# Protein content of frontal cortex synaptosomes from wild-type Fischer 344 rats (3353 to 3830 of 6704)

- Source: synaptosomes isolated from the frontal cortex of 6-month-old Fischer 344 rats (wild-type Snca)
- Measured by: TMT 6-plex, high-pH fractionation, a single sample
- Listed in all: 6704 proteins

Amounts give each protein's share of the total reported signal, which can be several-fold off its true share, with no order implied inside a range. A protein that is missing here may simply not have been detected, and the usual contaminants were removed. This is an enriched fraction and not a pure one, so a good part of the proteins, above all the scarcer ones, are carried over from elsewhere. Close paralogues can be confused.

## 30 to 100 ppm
gene name,protein
A0A0G2K3P9,
Aadat,"Kynurenine/alpha-aminoadipate aminotransferase, mitochondrial"
Aatk,non-specific serine/threonine protein kinase
Abcb9,ABC-type oligopeptide transporter ABCB9
Abhd1,Protein ABHD1
Abracl,
Abtb3,Ankyrin repeat- and BTB/POZ domain-containing protein 3
Acad10,"Acyl-CoA dehydrogenase family, member 10"
Ache,Acetylcholinesterase
Adcy6,Adenylate cyclase type 6
Adhfe1,"Hydroxyacid-oxoacid transhydrogenase, mitochondrial"
Adprs,ADP-ribosylhydrolase ARH3
Adssl1,Adenylosuccinate synthetase isozyme 1
Afm,Afamin
Agfg2,ArfGAP with FG repeats 2
Agt,Angiotensinogen
Akap1,"A-kinase anchor protein 1, mitochondrial"
Akap6,A-kinase anchor protein 6
Alpl,"Alkaline phosphatase, tissue-nonspecific isozyme"
Amigo1,Amphoterin-induced protein 1
Anapc1,Anaphase promoting complex subunit 1
Ankrd34b,Ankyrin repeat domain 34B
Anp32b,Acidic leucine-rich nuclear phosphoprotein 32 family member B
Anp32e,Acidic leucine-rich nuclear phosphoprotein 32 family member E
Ap3b1,AP-3 complex subunit beta
Apbb1,Amyloid beta precursor protein binding family B member 1
Api5,Apoptosis inhibitor 5
Arf4,ADP-ribosylation factor 4
Arhgap12,Rho GTPase-activating protein 12
Arhgap20,Rho GTPase-activating protein 20
Arhgef9,Rho guanine nucleotide exchange factor 9
Arih1,E3 ubiquitin-protein ligase ARIH1
Armc9,LisH domain-containing protein ARMC9
Atg3,Ubiquitin-like-conjugating enzyme ATG3
Atg4c,Cysteine protease
Atox1,Copper transport protein ATOX1
Atp11c,Phospholipid-transporting ATPase
Babam1,BRISC and BRCA1-A complex member 1
Babam2,BRISC and BRCA1-A complex member 2
Bckdk,Branched-chain alpha-ketoacid dehydrogenase kinase
Bles03,UPF0696 protein C11orf68 homolog
Borcs6,BLOC-1-related complex subunit 6
Capn7,Calpain-7
Carmil2,Capping protein regulator and myosin 1 linker 2
Cars2,"Probable cysteine--tRNA ligase, mitochondrial"
Castor2,Cytosolic arginine sensor for mTORC1 subunit 2
Cavin1,Caveolae-associated protein 1
Cbr4,3-oxoacyl-[acyl-carrier-protein] reductase
Ccdc51,Mitochondrial potassium channel
Ccdc6,Coiled-coil domain containing 6
Cd36,Platelet glycoprotein 4
Cd82,CD82 antigen
Cd99l2,CD99 antigen-like protein 2
Cdc23,Cell division cycle protein 23 homolog
Cdc27,Cell division cycle protein 27 homolog
Cdh11,Cadherin 11
Cdh8,Cadherin-8
Cep135,Centrosomal protein 135
Cfap20,Cilia and flagella associated protein 20
Cfap418,Cilia- and flagella-associated protein 418
Cfb,
Chat,Choline O-acetyltransferase
Chgb,Secretogranin-1
Chmp4b,Charged multivesicular body protein 4B
Chrm1,Muscarinic acetylcholine receptor M1
Chrna4,Neuronal acetylcholine receptor subunit alpha-4
Ciao3,Cytosolic iron-sulfur assembly component 3
Ciapin1,Anamorsin
Cldnd1,Claudin domain-containing protein 1
Cnbp,CCHC-type zinc finger nucleic acid binding protein
Cnnm3,Metal transporter
Cntfr,Ciliary neurotrophic factor receptor subunit alpha
Cntn3,Contactin-3
Cog8,
Commd7,COMM domain containing 7
Cops8,COP9 signalosome complex subunit 8
Coq10a,"Coenzyme Q-binding protein COQ10 homolog B, mitochondrial"
Coq3,"Ubiquinone biosynthesis O-methyltransferase, mitochondrial"
Coq5,"2-methoxy-6-polyprenyl-1,4-benzoquinol methylase, mitochondrial"
Cox7a2,"Cytochrome c oxidase subunit 7A2, mitochondrial"
Cpne3,Copine 3
Cpne8,Copine-8
Cpne9,Copine-9
Crbn,Protein cereblon
Crnkl1,Crooked neck-like protein 1
Csnk1e,non-specific serine/threonine protein kinase
Ctbs,Di-N-acetylchitobiase
Ctsl,Procathepsin L
Cuta,Protein CutA
Cyb5a,Cytochrome b5
Cyp4x1,Cytochrome P450 4X1
Dapk1,Death-associated protein kinase 1
Dapk3,Death-associated protein kinase 3
Dazap1,DAZ-associated protein 1
Dcun1d2,DCN1-like protein
Ddx28,RNA helicase
Dennd1a,DENN domain containing 1A
Derl1,Derlin
Des,Desmin
Dglucy,"D-glutamate cyclase, mitochondrial"
Dhx36,ATP-dependent DNA/RNA helicase DHX36
Dnaaf10,Dynein axonemal assembly factor 10
Dnajb2,LOC689593 protein
Ecsit,"Evolutionarily conserved signaling intermediate in Toll pathway, mitochondrial"
Ehhadh,Peroxisomal bifunctional enzyme
Ei24,Etoposide-induced protein 2.4 homolog
Eif2b1,Translation initiation factor eIF2B subunit alpha
Eif2b2,Translation initiation factor eIF2B subunit beta
Eif2b5,Translation initiation factor eIF2B subunit epsilon
Eif3d,Eukaryotic translation initiation factor 3 subunit D
Eif3f,Eukaryotic translation initiation factor 3 subunit F
Eif4e2,Eukaryotic translation initiation factor 4E type 2
Emb,Embigin
Emc4,ER membrane protein complex subunit 4
Eml5,Echinoderm microtubule-associated protein-like 5
Eml6,EMAP like 6
Enpp1,Ectonucleotide pyrophosphatase/phosphodiesterase family member 1
Entpd4,Ectonucleoside triphosphate diphosphohydrolase 4
Epha7,Ephrin type-A receptor 7
Ephb2,Receptor protein-tyrosine kinase
Ephb6,Ephrin type-B receptor 6
Ercc6l,DNA excision repair protein ERCC-6-like
Erh,Enhancer of rudimentary homolog
Evi5,Ecotropic viral integration site 5
Ewsr1,RNA-binding protein EWS
Fads2,Acyl-CoA 6-desaturase
Fam120c,Family with sequence similarity 120 member C
Fam177a1,
Fam185a,"Family with sequence similarity 185, member A"
Fam234b,Protein FAM234B
Fam98a,Protein FAM98A
Fars2,"Phenylalanine--tRNA ligase, mitochondrial"
Fat1,Protocadherin
Fbxo6,F-box only protein 6
Fdft1,Squalene synthase
Fer,Non-specific protein-tyrosine kinase
Ferry3,FERRY endosomal RAB5 effector complex subunit 3
Fgf13,Fibroblast growth factor 13
Fgf14,Fibroblast growth factor 14
Fgg,Fibrinogen gamma chain
Fhip1b,FHF complex subunit HOOK-interacting protein 1B
Fhod3,Formin homology 2 domain containing 3
Fkbp15,Peptidyl-prolyl cis-trans isomerase
Fkbp2,Peptidyl-prolyl cis-trans isomerase
Fn3k,protein-ribulosamine 3-kinase
Fn3krp,protein-ribulosamine 3-kinase
Fnbp1l,Formin-binding protein 1-like
Focad,Focadhesin
Foxk1,Forkhead box protein K1
Fut9,4-galactosyl-N-acetylglucosaminide 3-alpha-L-fucosyltransferase 9
Galm,Galactose mutarotase
Galnt16,Polypeptide N-acetylgalactosaminyltransferase
Gemin5,Gem-associated protein 5
Gfra2,GDNF family receptor alpha-2
Gfus,GDP-L-fucose synthase
Gga1,"Golgi associated, gamma adaptin ear containing, ARF binding protein 1"
Glyctk,Glycerate kinase
Gmppb,
Gmpr2,GMP reductase
Gnal,Guanine nucleotide-binding protein G(olf) subunit alpha
Gng12,Guanine nucleotide-binding protein subunit gamma
Gnpda1,Glucosamine-6-phosphate isomerase
Golga2,Golgin subfamily A member 2
Gosr1,Golgi SNAP receptor complex member 1
Gpr37l1,G-protein coupled receptor 37-like 1
Grb10,Growth factor receptor-bound protein 10
Grm4,Metabotropic glutamate receptor 4
Grwd1,Glutamate-rich WD repeat-containing protein 1
Gsdme,Gasdermin E
Gsta4,Glutathione S-transferase alpha-4
Hdac11,Histone deacetylase 11
Hdac2,Histone deacetylase
Hdac6,Protein deacetylase HDAC6
Hint3,Adenosine 5'-monophosphoramidase HINT3
Hivep2,Human immunodeficiency virus type I enhancer-binding protein 2 homolog
Hmgb3,High mobility group protein B3
Homer2,Homer protein homolog 2
Hsd11b1,11-beta-hydroxysteroid dehydrogenase 1
Hspbp1,Hsp70-binding protein 1
Iglon5,IgLON family member 5
Ik,Protein Red
Il1rapl1,Interleukin-1 receptor accessory protein-like 1
Ilk,Scaffold protein ILK
Inf2,Inverted formin-2
Inpp5b,"Type II inositol 1,4,5-trisphosphate 5-phosphatase"
Ipo13,Importin-13
Irak1,Interleukin-1 receptor-associated kinase 1
Islr2,Immunoglobulin superfamily containing leucine-rich repeat protein 2
Jak1,Tyrosine-protein kinase
Kazn,Kazrin
Kbtbd2,Kelch repeat and BTB domain containing 2
Kcnab1,Voltage-gated potassium channel subunit beta-1
Kcnt1,Potassium channel subfamily T member 1
Kifap3,Kinesin-associated protein 3
Klhdc7a,Kelch domain containing 7A
Lama1,Laminin subunit alpha-2
Lamb2,Laminin subunit beta-2
Lamtor3,Ragulator complex protein LAMTOR3
Larp6,"La ribonucleoprotein 6, translational regulator"
Lbr,Delta(14)-sterol reductase LBR
Lcmt1,Leucine carboxyl methyltransferase 1
Lemd2,LEM domain containing 2
Lhpp,Phospholysine phosphohistidine inorganic pyrophosphate phosphatase
Lias,"Lipoyl synthase, mitochondrial"
Lmnb2,Lamin B2
LOC361985,Protein C1orf43 homolog
Lpp,Lipoma-preferred partner homolog
Lrch1,Lrch1 protein
Lrch2,Leucine rich repeats and calponin homology domain containing 2
Lrfn5,Leucine-rich repeat and fibronectin type-III domain-containing protein 5
Lrp4,Low-density lipoprotein receptor-related protein 4
Lrrc49,Leucine-rich repeat-containing protein 49
Lrrc4c,Leucine rich repeat containing 4C
Lrrc73,Leucine-rich repeat-containing protein 73
Lrrc8c,Volume-regulated anion channel subunit LRRC8C
Lrsam1,Leucine rich repeat and sterile alpha motif containing 1
Lsm4,
M0RBS7,
Maged1,Melanoma-associated antigen D1
Man2a2,Alpha-mannosidase
Mars2,"Methionine--tRNA ligase, mitochondrial"
Mcur1,Mitochondrial calcium uniporter regulator 1
Memo1,Protein MEMO1
Mertk,Tyrosine-protein kinase Mer
Metap2,Methionine aminopeptidase 2
Micos10,MICOS complex subunit Mic10
Micu2,"Calcium uptake protein 2, mitochondrial"
Mief1,Mitochondrial dynamics protein MID51
Mios,Meiosis regulator for oocyte development
Mrpl19,Large ribosomal subunit protein bL19m
Mrpl23,Large ribosomal subunit protein uL23m
Mrpl33,Large ribosomal subunit protein bL33m
Mrpl35,Large ribosomal subunit protein bL35m
Mrpl39,Large ribosomal subunit protein mL39
Mrpl49,Large ribosomal subunit protein mL49
Mrps26,Small ribosomal subunit protein mS26
Msi2,Musashi RNA-binding protein 2
Msmo1,Methylsterol monooxygenase 1
Mt-nd1,NADH-ubiquinone oxidoreductase chain 1
Mta2,"Metastasis-associated gene family, member 2"
Mtfmt,"Methionyl-tRNA formyltransferase, mitochondrial"
Mtif2,"Translation initiation factor IF-2, mitochondrial"
Mtm1,Myotubularin
Mtmr9,Myotubularin-related protein
Mtss2,MTSS I-BAR domain containing 2
Mylk,"Myosin light chain kinase, smooth muscle"
Myrip,Rab effector MyRIP
Naa35,"N-alpha-acetyltransferase 35, NatC auxiliary subunit"
Nacad,NAC alpha domain containing
Nat8l,N-acetylaspartate synthetase
Nckap1l,NCK associated protein 1 like
Ndrg1,Protein NDRG1
Nek9,non-specific serine/threonine protein kinase
Nemf,Ribosome quality control complex subunit NEMF
Neto2,Neuropilin and tolloid-like protein 2
Nfu1,"NFU1 iron-sulfur cluster scaffold homolog, mitochondrial"
Nit1,Deaminated glutathione amidase
Nme3,Nucleoside diphosphate kinase
Nmral1,NmrA-like family domain-containing protein 1
Nolc1,Nucleolar and coiled-body phosphoprotein 1
Npc2,NPC intracellular cholesterol transporter 2
Npm1,Nucleophosmin
Nrbp1,Nuclear receptor-binding protein
Nrgn,Neurogranin
Nrp2,Neuropilin-2
Nsg2,Neuronal vesicle trafficking-associated protein 2
Nt5c3b,7-methylguanosine phosphate-specific 5'-nucleotidase
Ntng1,Netrin-G1
Nucb2,Nucleobindin-2
Nudt16,U8 snoRNA-decapping enzyme
Nudt2,Bis(5'-nucleosyl)-tetraphosphatase [asymmetrical]
Nup93,Nuclear pore complex protein Nup93
Nxph1,Neurexophilin-1
Osbpl3,Oxysterol-binding protein
Otud6b,ubiquitinyl hydrolase 1
Otulin,ubiquitinyl hydrolase 1
P4ha1,Prolyl 4-hydroxylase subunit alpha-1
Paqr4,Progestin and adipoQ receptor family member 4
Pcsk2,Neuroendocrine convertase 2
Pcyt1a,Choline-phosphate cytidylyltransferase A
Pde12,"2',5'-phosphodiesterase 12"
Pde4b,"3',5'-cyclic-AMP phosphodiesterase 4B"
Pdlim5,PDZ and LIM domain protein 5
Pdzd11,
Peli1,
Pelo,Protein pelota homolog
Pfdn2,Prefoldin subunit 2
Phaf1,Phagosome assembly factor 1
Phf5a,PHD finger-like domain-containing protein 5A
Phkg1,"Phosphorylase b kinase gamma catalytic chain, skeletal muscle/heart isoform"
Phlpp1,PH domain leucine-rich repeat protein phosphatase 1
Phlpp2,PH domain leucine-rich repeat-containing protein phosphatase 2
Pi4kb,Phosphatidylinositol 4-kinase beta
Pik3ca,"Phosphatidylinositol 4,5-bisphosphate 3-kinase catalytic subunit alpha isoform"
Pip4p2,"Type 2 phosphatidylinositol 4,5-bisphosphate 4-phosphatase"
Plekho2,Pleckstrin homology domain containing O2
Plscr3,Phospholipid scramblase 3
Pnpo,Pyridoxine-5'-phosphate oxidase
Ppat,Amidophosphoribosyltransferase
Ppip5k1,Inositol hexakisphosphate and diphosphoinositol-pentakisphosphate kinase 1
Ppm1b,Protein phosphatase 1B
Ppox,Amine oxidase
Ppp1r12c,Protein phosphatase 1 regulatory subunit
Ppp1r13b,"Protein phosphatase 1, regulatory subunit 13B"
Ppp1r2,Protein phosphatase inhibitor 2
Ppp6r3,"Protein phosphatase 6, regulatory subunit 3"
Praf2,PRA1 family protein
Prelid1,PRELI domain containing 1
Prkcz,Protein kinase C zeta type
Prkg1,cGMP-dependent protein kinase
Prph,Peripherin
Psmd10,26S proteasome non-ATPase regulatory subunit 10
Psmd9,26S proteasome non-ATPase regulatory subunit 9
Psmf1,Proteasome inhibitor PI31 subunit
Ptdss1,Phosphatidylserine synthase 1
Ptgr3,15-oxoprostaglandin 13-reductase
Ptma,Prothymosin alpha
Ptpdc1,
Ptrh2,
Q5M888,UPF0415 protein C7orf25 homolog
Qki,KH domain-containing RNA-binding protein QKI
Qng1,Queuosine 5'-phosphate N-glycosylase/hydrolase
Qrsl1,"Glutamyl-tRNA(Gln) amidotransferase subunit A, mitochondrial"
Rab33a,small monomeric GTPase
Rae1,mRNA export factor
Ranbp6,Ran-binding protein 6
Ranbp9,RAN binding protein 9
Rap2c,Ras-related protein Rap-2
Rapgef5,Rap guanine nucleotide exchange factor 5
Rasgrp2,RAS guanyl-releasing protein 2
Rcc2,Protein RCC2
Rer1,Protein RER1
Rilpl1,RILP-like protein 1
Rims4,Regulating synaptic membrane exocytosis protein 4
Rit2,GTP-binding protein Rit2
Rnf141,RING finger protein 141
Robo1,Roundabout homolog 1
Rpl22l2,Ribosomal protein L22-like 2
Rpl37,Large ribosomal subunit protein eL37
Rpl37a,Large ribosomal subunit protein eL43
Rps14,Small ribosomal subunit protein uS11
Rps6ka1,Ribosomal protein S6 kinase alpha-1
Rps6ka2,Ribosomal protein S6 kinase
Rundc3a,RUN domain-containing protein 3A
Ruvbl2,RuvB-like helicase
Sarnp,SAP domain-containing ribonucleoprotein
Sash1,SAM and SH3 domain containing 1
Sat2,
Scaf8,SR-related and CTD-associated factor 8
Scg3,Secretogranin-3
Sdc4,Syndecan-4
Sdf2l1,Stromal cell-derived factor 2-like 1
Sdhc,"Succinate dehydrogenase cytochrome b560 subunit, mitochondrial"
Sec61a2,SEC61 translocon subunit alpha 2
Sec62,Translocation protein SEC62
Seh1l,
Selenoi,Selenoprotein I
Sepsecs,O-phosphoseryl-tRNA(Sec) selenium transferase
Serinc1,Serine incorporator 1
Serinc3,Serine incorporator 3
Set,Protein SET
Setd3,Actin-histidine N-methyltransferase
Sez6,Seizure related 6 homolog
Sgsm2,Small G protein signaling modulator 2
Shd,
Shisa7,Shisa family member 7
Shoc2,Leucine-rich repeat protein SHOC-2
Shtn1,Shootin-1
Siae,Sialate O-acetylesterase
Sil1,Nucleotide exchange factor SIL1
Slc17a5,Sialin
Slc22a6,Solute carrier family 22 member 6
Slc25a15,Mitochondrial ornithine transporter 1
Slc25a32,Solute carrier family 25 member 32
Slc25a40,Mitochondrial glutathione transporter SLC25A40
Slc2a1,"Solute carrier family 2, facilitated glucose transporter member 1"
Slc2a5,"Solute carrier family 2, facilitated glucose transporter member 5"
Slc43a2,Large neutral amino acids transporter small subunit 4
Slco1c1,Solute carrier organic anion transporter family member 1C1
Slitrk1,"SLIT and NTRK-like family, member 1"
Slitrk3,"SLIT and NTRK-like family, member 3"
Smarca2,"SWI/SNF related, matrix associated, actin dependent regulator of chromatin, subfamily a, member 2"
Smarcc2,"SWI/SNF related, matrix associated, actin dependent regulator of chromatin, subfamily c, member 2"
Smg7,Nonsense-mediated mRNA decay factor
Smpd2,Sphingomyelin phosphodiesterase 2
Snap29,Synaptosomal-associated protein 29
Snrpd3,Small nuclear ribonucleoprotein Sm D3
Sntb2,Beta-2-syntrophin
Snu13,NHP2-like protein 1
Snx13,Sorting nexin 13
Snx17,Sorting nexin-17
Sorbs3,Vinexin alpha
Spire1,Spire-type actin nucleation factor 1
Spock1,"Sparc/osteonectin, cwcv and kazal like domains proteoglycan 1"
Srd5a3,Polyprenal reductase
Srp68,Signal recognition particle subunit SRP68
Srpk2,non-specific serine/threonine protein kinase
Srr,Serine racemase
Srsf1,Serine/arginine-rich splicing factor 1
Srsf3,Serine/arginine-rich splicing factor 3
Ssu72,RNA polymerase II subunit A C-terminal domain phosphatase SSU72
Stam2,Signal transducing adapter molecule 2
Stat3,Signal transducer and activator of transcription 3
Stat5a,Signal transducer and activator of transcription 5A
Stau2,Double-stranded RNA-binding protein Staufen homolog 2
Stim2,Stromal interaction molecule 2
Stk4,Serine/threonine-protein kinase 4
Strbp,Spermatid perinuclear RNA-binding protein
Supt4h1,Transcription elongation factor SPT4
Svip,Small VCP/p97-interacting protein
Swap70,Switching B-cell complex subunit SWAP70
Syndig1,Synapse differentiation-inducing gene protein 1
Sytl2,Synaptotagmin-like protein 2
Tacc2,Transforming acidic coiled-coil containing protein 2 variant 3
Tardbp,
Tax1bp1,Tax1-binding protein 1 homolog
Tbc1d13,TBC1 domain family member 13
Tbc1d9,TBC1 domain family member 9
Tbcel,Tubulin-specific chaperone cofactor E-like protein
Tbck,TBC1 domain containing kinase
Tbr1,T-box brain transcription factor 1
Tceal5,Transcription elongation factor A like 5
Th,Tyrosine 3-monooxygenase
Thg1l,Probable tRNA(His) guanylyltransferase
Tiam2,TIAM Rac1 associated GEF 2
Timm21,Mitochondrial import inner membrane translocase subunit Tim21
Timm22,Mitochondrial import inner membrane translocase subunit Tim22
Timm8a,Mitochondrial import inner membrane translocase subunit Tim8 A
Tk2,"Thymidine kinase 2, mitochondrial"
Tmcc1,Transmembrane and coiled-coil domain family 1
Tmco1,Calcium load-activated calcium channel
Tmem11,"Transmembrane protein 11, mitochondrial"
Tmem167a,Protein kish
Tmod3,
Tnpo3,Transportin 3
Tp53i11,Tumor protein p53-inducible protein 11
Tpbg,Trophoblast glycoprotein
Tpgs1,Tubulin polyglutamylase complex subunit 1
Tpmt,Thiopurine S-methyltransferase
Trip4,Activating signal cointegrator 1
Tspan8,Tetraspanin
Ttc39b,Tetratricopeptide repeat protein 39B
Ttc8,Tetratricopeptide repeat protein 8
Ttpal,Alpha tocopherol transfer protein like
Ttyh3,Protein tweety homolog
Tubb2b,Tubulin beta-2B chain
Tusc3,Tumor suppressor candidate 3
Tut7,RNA uridylyltransferase
Ubap2,Ubiquitin-associated protein 2
Ube2g2,Ubiquitin-conjugating enzyme E2G 2
Ube2i,SUMO-conjugating enzyme UBC9
Ubl3,Ubiquitin-like protein 3
Ubp1,Upstream binding protein 1
Ubr3,E3 ubiquitin-protein ligase
Uchl3,Ubiquitin carboxyl-terminal hydrolase isozyme L3
Unc5d,Netrin receptor UNC5D
Unc80,"Unc-80 homolog, NALCN channel complex subunit"
Uqcc2,Ubiquinol-cytochrome-c reductase complex assembly factor 2
Uros,Uroporphyrinogen III synthase
Usp13,Ubiquitin carboxyl-terminal hydrolase
Usp30,Ubiquitin carboxyl-terminal hydrolase 30
Usp4,Ubiquitin carboxyl-terminal hydrolase 4
Usp46,Ubiquitin carboxyl-terminal hydrolase 46
Vezt,Vezatin
Vps25,Vacuolar protein-sorting-associated protein 25
Vwa5a,von Willebrand factor A domain-containing protein 5A
Wars2,tryptophan--tRNA ligase
Washc2,WASH complex subunit 2
Washc4,WASH complex subunit 4
Wdr19,WD repeat-containing protein 19
Wdr59,WD repeat domain 59
Wdr81,WD repeat-containing protein 81
Wdr82,WD repeat-containing protein 82
Wipi1,WD repeat domain phosphoinositide-interacting protein 1
Wwp1,E3 ubiquitin-protein ligase
Zfp638,Zinc finger protein 638
Zswim8,"Zinc finger, SWIM-type containing 8"
Zw10,Centromere/kinetochore protein zw10 homolog